**UDP-N-acetylmuramate--L-alanine ligase (murC) in Pseudomonas putida [Q88N75]**

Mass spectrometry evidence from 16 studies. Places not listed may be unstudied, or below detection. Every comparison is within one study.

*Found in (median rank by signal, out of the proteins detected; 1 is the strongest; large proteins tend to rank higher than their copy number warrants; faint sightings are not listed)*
* cultured cells | #650 of 2000 (15 studies, middle half 580 to 740)

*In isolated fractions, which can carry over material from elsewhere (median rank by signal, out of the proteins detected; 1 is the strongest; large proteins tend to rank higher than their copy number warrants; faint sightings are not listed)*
* cultured cells, membranes | #440 of 2400 (1 study)

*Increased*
* Pseudomonas putida KT2440 engineered strain 2595 | 48 h vs 8 h in deepwell plates | 1.7× (n=3)
* Pseudomonas putida KT2440 engineered strain 2595 | 48 h vs 8 h in tubes | 2.2× (n=3)